**TG 16:0_16:1_18:2**

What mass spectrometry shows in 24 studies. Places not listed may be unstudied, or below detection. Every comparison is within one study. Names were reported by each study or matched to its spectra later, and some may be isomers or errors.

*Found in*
- liver (Mus musculus) — 4 studies
- brain (Mus musculus) — 2 studies
- blood plasma (Mus musculus) — 2 studies
- lung (Mus musculus) — 2 studies
- whole organism (Caenorhabditis elegans) — 1 study
- dedifferentiated liposarcoma cells (Homo sapiens) — 1 study
- bone (Homo sapiens) — 1 study
- superior frontal grey matter (Homo sapiens) — 1 study
- superior frontal white matter (Homo sapiens) — 1 study
- superior parietal grey matter (Homo sapiens) — 1 study
- superior parietal white matter (Homo sapiens) — 1 study
- A375 cells (Homo sapiens) — 1 study
- blood plasma (Homo sapiens) — 1 study
- blood (Homo sapiens) — 1 study
- dorsolateral prefrontal cortex (Homo sapiens) — 1 study
- adipocyte spheroids (Homo sapiens) — 1 study
- adrenal gland (Mus musculus) — 1 study
- brown adipose tissue (Mus musculus) — 1 study
- ear skin (Mus musculus) — 1 study
- eye (Mus musculus) — 1 study
- kidney (Mus musculus) — 1 study
- skeletal muscle (Mus musculus) — 1 study
- small intestine (Mus musculus) — 1 study
- testis (Mus musculus) — 1 study
- white adipose tissue (Mus musculus) — 1 study
- gastroesophageal junction (Mus musculus) — 1 study
- blood serum (Mus musculus) — 1 study
- lung (Mus musculus with Mycobacterium tuberculosis) — 1 study
- adipose tissue (Mus musculus) — 1 study
- inguinal adipose tissue (Mus musculus) — 1 study
- perigonadal adipose tissue (Mus musculus) — 1 study
- heart (Mus musculus) — 1 study
- bone marrow myeloid cells (Mus musculus) — 1 study
- liver tumor (Mus musculus) — 1 study
- perigonadal white adipose tissue (Mus musculus) — 1 study

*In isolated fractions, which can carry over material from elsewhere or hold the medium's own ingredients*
- endothelial cells, extracellular vesicles (Mus musculus) — 1 study
- heart, mitochondria (Mus musculus) — 1 study
- blood plasma, lipoprotein fractions (Mus musculus) — 1 study

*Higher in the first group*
- tif-IA RNAi vs control RNAi, day 6 of adulthood, in whole Caenorhabditis elegans worms fed RNAi bacteria: 1.6x (n=5)
- tif-IA RNAi vs control RNAi, day 12 of adulthood, in whole Caenorhabditis elegans worms fed RNAi bacteria: 2.8x (n=5)

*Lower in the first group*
- whole-body Gclc knockout vs wild type, both tamoxifen-treated, in serum of adult mice: 8.1x (n=4)
- 12 weeks after Mycobacterium tuberculosis infection vs uninfected, in lung of adult female BALB/c mice: 2.1x (n=5)
- ncl-1 RNAi vs control RNAi, day 12 of adulthood, in whole Caenorhabditis elegans worms fed RNAi bacteria: 2.3x (n=5)
- day 12 vs day 2 of adulthood, control RNAi, in whole Caenorhabditis elegans worms fed RNAi bacteria: 2.3x (n=5)